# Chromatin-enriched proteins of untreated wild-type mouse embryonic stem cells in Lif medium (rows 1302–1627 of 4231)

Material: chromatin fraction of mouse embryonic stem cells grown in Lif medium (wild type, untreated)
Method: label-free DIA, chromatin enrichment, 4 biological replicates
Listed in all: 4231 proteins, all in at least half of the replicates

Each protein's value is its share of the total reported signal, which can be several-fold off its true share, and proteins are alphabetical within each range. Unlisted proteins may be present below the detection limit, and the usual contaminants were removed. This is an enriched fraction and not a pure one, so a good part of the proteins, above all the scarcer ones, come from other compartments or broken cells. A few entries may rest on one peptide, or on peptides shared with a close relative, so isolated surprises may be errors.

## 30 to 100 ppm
2700062C07Rik
Abce1: annotated in: cytoplasm and mitochondrion
Acad11: annotated in: peroxisome and mitochondrion
Acd: annotated in: nucleus and chromosome
Afg3l2: annotated in: mitochondrion
Ajuba: annotated in: cytoplasm and cytoskeleton
Akap17b: annotated in: nucleus
Anapc1
Anln: annotated in: nucleus and cytoplasm
Ap2a1: annotated in: cell membrane and membrane
Arfgef1: annotated in: cytoplasm and perinuclear region
Arhgap11a: annotated in: nucleus
Arhgap28
Arid3b: annotated in: nucleus
Arvcf: annotated in: cell junction and adherens junction
Aspm: annotated in: cytoplasm and cytoskeleton
Atr: annotated in: nucleus and chromosome
Atxn10: annotated in: cytoplasm and perinuclear region
Bag4: annotated in: cytoplasm
Bag6: annotated in: cytoplasm and cytosol
Bclaf3: annotated in: mitochondrion
Bcorl1: annotated in: nucleus
Blm: annotated in: nucleus
Brpf3: annotated in: nucleus
Btrc: annotated in: cytoplasm and nucleus
Bzw1
Cand1: annotated in: cytoplasm and nucleus
Canx: annotated in: endoplasmic reticulum and mitochondrion
Cars1: annotated in: cytoplasm
Cbll1: annotated in: nucleus and nucleoplasm
Ccdc71l
Ccdc77
Cct4: annotated in: cytoplasm and melanosome
Cct7: annotated in: cytoplasm
Cdc42: annotated in: cell membrane and midbody
Cdk12: annotated in: nucleus
Cdk5rap2: annotated in: cytoplasm and cytoskeleton
Cenpl: annotated in: nucleus and chromosome
Chd2: annotated in: nucleus
Chlsn
Cimap1b: annotated in: cell projection and cilium
Cir1: annotated in: nucleus and cytoplasm
Cirbp: annotated in: nucleus and nucleoplasm
Ckap5: annotated in: cytoplasm and cytoskeleton
Clic1: annotated in: nucleus and cytoplasm
Cnot10: annotated in: cytoplasm and nucleus
Cog4
Copb2: annotated in: cytoplasm and cytosol
Coro1c: annotated in: cell membrane and cell projection
Cstf1: annotated in: nucleus
Ctc1: annotated in: nucleus and chromosome
Cwc15: annotated in: nucleus
Cwc25: annotated in: nucleus
Cwf19l2
Ddx42: annotated in: cytoplasm and nucleus
Dhx36: annotated in: nucleus and cytoplasm
Dnttip1: annotated in: nucleus
Dpm1: annotated in: endoplasmic reticulum
Drg1: annotated in: nucleus and cytoplasm
Drg2: annotated in: nucleus and cytoplasm
Drosha: annotated in: nucleus and nucleolus
DSCC1: annotated in: nucleus
Dstn
Dync1h1: annotated in: cytoplasm and cytoskeleton
E2f6: annotated in: nucleus
Edc4: annotated in: cytoplasm and p-body
Eef1d: annotated in: nucleus
Eif1a: annotated in: cytoplasm
Eif3a: annotated in: cytoplasm and cytoskeleton
Eif5a: annotated in: cytoplasm and nucleus
Eloa: annotated in: nucleus
Elp2: annotated in: cytoplasm and nucleus
Eprs1: annotated in: cytoplasm and cytosol
Ergic1: annotated in: endoplasmic reticulum and Golgi
Fam169a: annotated in: nucleus
Fap: annotated in: cell surface and cell membrane
Fasn: annotated in: cytoplasm and melanosome
Fkbp4: annotated in: cytoplasm and cytosol
Foxk2: annotated in: nucleus and cytoplasm
Foxp2
Galk1
Ganab: annotated in: endoplasmic reticulum and Golgi
Gatad1: annotated in: nucleus
Gja1: annotated in: cell membrane and cell junction
Gm10324
Gnai2: annotated in: cytoplasm and cytoskeleton
Gpatch11: annotated in: chromosome and centromere
Gtf2h2: annotated in: nucleus
Gtf2h4: annotated in: nucleus
Heatr3
Herc4: annotated in: cytoplasm and cytosol
Hltf: annotated in: cytoplasm and nucleus
Hnrnpdl: annotated in: nucleus and cytoplasm
Hpf1: annotated in: chromosome and nucleus
Iars1: annotated in: cytoplasm and cytosol
Ibtk: annotated in: cytoplasm and membrane
Ice1: annotated in: nucleus and cajal body
Ints14: annotated in: nucleus
Ints5: annotated in: nucleus and cytoplasm
Ints6: annotated in: nucleus and chromosome
Ints7: annotated in: nucleus and chromosome
Ipo4: annotated in: cytoplasm and nucleus
Iqcb1: annotated in: cytoplasm and cytoskeleton
Irf2bpl: annotated in: nucleus
Kat5: annotated in: nucleus and chromosome
Kat6a: annotated in: nucleus and nucleolus
Kdm4c: annotated in: nucleus
Kdm5c: annotated in: nucleus
Kif11: annotated in: cytoplasm and cytoskeleton
Kif18b: annotated in: nucleus and cytoplasm
Kmt5a: annotated in: nucleus and chromosome
Kpna1: annotated in: cytoplasm and nucleus
Krt19
Larp1: annotated in: cytoplasm and cytoplasmic granule
Lars1: annotated in: cytoplasm
Ldha: annotated in: cytoplasm
Ldhb: annotated in: cytoplasm and mitochondrion
Lemd2: annotated in: nucleus and cytoplasm
Leo1: annotated in: nucleus
Lig1: annotated in: nucleus
Lrpprc: annotated in: mitochondrion and nucleus
Map7: annotated in: cytoplasm and perinuclear region
Mark3: annotated in: cell membrane and cell projection
Mcam
Mcm10: annotated in: nucleus
Med14: annotated in: nucleus
Med20: annotated in: nucleus
Mlf2: annotated in: cytoplasm and nucleus
Mpnd
Mprip: annotated in: cytoplasm and cytoskeleton
Msi2: annotated in: cytoplasm
Msn: annotated in: cell membrane and cytoplasm
Mtfmt: annotated in: mitochondrion
Mycn: annotated in: nucleus
Mynn: annotated in: nucleus
Myo18a: annotated in: Golgi and cytoplasm
Nap1l1: annotated in: nucleus and cytoplasm
Ndufv1: annotated in: mitochondrion
Nedd8: annotated in: nucleus
Nfya: annotated in: nucleus
Nlrp4f: annotated in: cytoplasm
Nmt2: annotated in: cytoplasm and membrane
Nomo1: annotated in: endoplasmic reticulum
Npepps: annotated in: cytoplasm and cytosol
Nthl1: annotated in: nucleus and mitochondrion
Nufip1: annotated in: nucleus
Nup35: annotated in: nucleus and nuclear pore complex
Pah
Paxbp1: annotated in: nucleus
Pbx2: annotated in: nucleus
Pdcd7: annotated in: nucleus
Pdlim7: annotated in: cytoplasm and cytoskeleton
Phb1: annotated in: mitochondrion and nucleus
Phf3
Phf5a: annotated in: nucleus
Phf8: annotated in: nucleus and nucleolus
Phgdh
Pinx1: annotated in: nucleus and nucleolus
Pkp2: annotated in: nucleus and cell junction
Pml: annotated in: nucleus and nucleoplasm
Pnma5: annotated in: nucleus
Pole: annotated in: nucleus
Polr2g: annotated in: nucleus
Polr3b: annotated in: nucleus and cytoplasm
Pomgnt2: annotated in: endoplasmic reticulum
Ppcdc
Ppm1d: annotated in: nucleus and cytoplasm
Ppp1r9b: annotated in: cytoplasm and cytoskeleton
Pqbp1: annotated in: nucleus and cytoplasmic granule
Pramel30
Prdm1: annotated in: nucleus and cytoplasm
Prdx2: annotated in: cytoplasm
Prdx6: annotated in: cytoplasm and lysosome
Prkdc: annotated in: nucleus and nucleolus
Prmt5: annotated in: cytoplasm and nucleus
Prorsd1
Proser1
Psat1
Psma7: annotated in: cytoplasm and nucleus
Psmc2: annotated in: cytoplasm
Psmd2
Psmd7
Ptges3: annotated in: cytoplasm
Pura: annotated in: nucleus
Q3TTL0 Uncharacterized protein C3orf38 homolog
Q9D937 Uncharacterized protein C11orf98 homolog
Rab5a: annotated in: cell membrane and early endosome membrane
Rad50: annotated in: nucleus and chromosome
Rai14: annotated in: cytoplasm and cytoskeleton
Ranbp1
Rars1: annotated in: cytoplasm and cytosol
Rbx1: annotated in: cytoplasm and nucleus
Resf1: annotated in: nucleus
Rnf169: annotated in: chromosome and nucleus
Rpn1: annotated in: endoplasmic reticulum
Rprd2
Rps21: annotated in: cytoplasm and cytosol
Sall2: annotated in: nucleus
Sap30bp: annotated in: nucleus
Sbno2
Sec61a1: annotated in: endoplasmic reticulum
Setdb1: annotated in: nucleus and chromosome
Sin3b: annotated in: nucleus
Slc25a11: annotated in: mitochondrion
Slc2a1: annotated in: cell membrane and photoreceptor inner segment
Smc1b: annotated in: nucleus and chromosome
Smc6: annotated in: nucleus and chromosome
Sp2: annotated in: nucleus
Spindoc: annotated in: nucleus and chromosome
Sptbn2
Srp54: annotated in: nucleus and cytoplasm
Srp68: annotated in: cytoplasm and nucleus
Srp72
Syde2
Sympk: annotated in: cytoplasm and cytoskeleton
Tbl1x: annotated in: nucleus
Tbx3: annotated in: nucleus
Terf2: annotated in: nucleus and chromosome
Tfap4
Tfcp2l1: annotated in: nucleus
Timm50: annotated in: mitochondrion
Tmem11: annotated in: mitochondrion
Tmem33: annotated in: endoplasmic reticulum and melanosome
Tnfrsf22
Tnpo2: annotated in: cytoplasm and nucleus
Tns3: annotated in: cell junction and focal adhesion
Topbp1: annotated in: nucleus and chromosome
Tpm1
Trap1: annotated in: mitochondrion
Trim35: annotated in: cytoplasm and nucleus
Trim41: annotated in: cytoplasm and nucleus
Ttll12: annotated in: cytoplasm and midbody
Tubgcp4: annotated in: cytoplasm and cytoskeleton
Ube2d3/Ube2d2: annotated in: cell membrane and endosome membrane
Ubr3: annotated in: membrane
Umps
Ung
Usp28: annotated in: nucleus and nucleoplasm
Usp42
Usp48: annotated in: cytoplasm and nucleus
Utp14b: annotated in: nucleus and nucleolus
Vapa: annotated in: endoplasmic reticulum and cell membrane
Vdac2: annotated in: mitochondrion and membrane
Vps35: annotated in: cytoplasm and membrane
Wapl: annotated in: nucleus and chromosome
Xpo5: annotated in: nucleus and cytoplasm
Xrcc6: annotated in: nucleus and chromosome
Ywhab: annotated in: cytoplasm and melanosome
Zfp1: annotated in: nucleus
Zfp1005
Zfp217
Zfp36l1: annotated in: nucleus and cytoplasm
Zfp512b
Zfp998
Zmym3: annotated in: nucleus
Znf518a: annotated in: nucleus
Znf687: annotated in: cytoplasm and nucleus
Znf865: annotated in: nucleus
Zswim3

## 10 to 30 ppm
2900026A02Rik
Aamp
Actl6b: annotated in: nucleus
Ahnak
B3galt6: annotated in: Golgi
Baz2b: annotated in: nucleus
Cbr4: annotated in: mitochondrion
Cdc27: annotated in: nucleus and cytoplasm
Cep120: annotated in: cytoplasm and cytoskeleton
Clk4: annotated in: nucleus
Cstf3: annotated in: nucleus
Dennd10: annotated in: late endosome
Etfb: annotated in: mitochondrion
Fbrsl1
Fn1: annotated in: secreted and extracellular space
Gcn1: annotated in: cytoplasm
Gins4: annotated in: nucleus and chromosome
Glud1: annotated in: mitochondrion and endoplasmic reticulum
Gnb2: annotated in: cytoplasm and perinuclear region
Hk2: annotated in: mitochondrion and cytoplasm
Jmjd1c: annotated in: nucleus
Khsrp: annotated in: nucleus and cytoplasm
Larp4: annotated in: cytoplasm and stress granule
Mdh1: annotated in: cytoplasm and cytosol
Mms19: annotated in: nucleus and cytoplasm
Morc3: annotated in: nucleus and nucleoplasm
Mrm3: annotated in: mitochondrion
Mrpl4: annotated in: mitochondrion
Mtpap: annotated in: cytoplasm and mitochondrion
Ncapg
Nexmif: annotated in: nucleus and cytoplasm
Nfyb: annotated in: nucleus
Nipsnap1: annotated in: mitochondrion
Nmt1: annotated in: cytoplasm and cytosol
Nom1: annotated in: nucleus and nucleolus
Nsl1: annotated in: nucleus and chromosome
Nsmce2: annotated in: nucleus and chromosome
Orc6: annotated in: nucleus
Pcf11: annotated in: nucleus
Phf2: annotated in: nucleus and nucleolus
Polrmt: annotated in: mitochondrion
Pot1: annotated in: nucleus and chromosome
Ppp1r18: annotated in: cytoplasm and cytoskeleton
Prdm15: annotated in: nucleus
Prkcsh: annotated in: endoplasmic reticulum
Psmd1
Pwwp2a: annotated in: nucleus
Rest: annotated in: nucleus and cytoplasm
Rlim: annotated in: nucleus
Rpa3: annotated in: nucleus
Setd2: annotated in: nucleus and chromosome
Srpk2: annotated in: cytoplasm and nucleus
Stip1: annotated in: cytoplasm and nucleus
Tarbp1
Tle4: annotated in: nucleus
Trim25: annotated in: cytoplasm and stress granule
Trip13
Ube2n: annotated in: nucleus and cytoplasm
Uqcrc1: annotated in: mitochondrion
Usp54
Usp9x: annotated in: cytoplasm and cytosol
Vars1
Vdac3: annotated in: mitochondrion and membrane
Wdr83: annotated in: cytoplasm and lysosome
Zfp42: annotated in: nucleus
Zfp444
Zmynd11: annotated in: nucleus and chromosome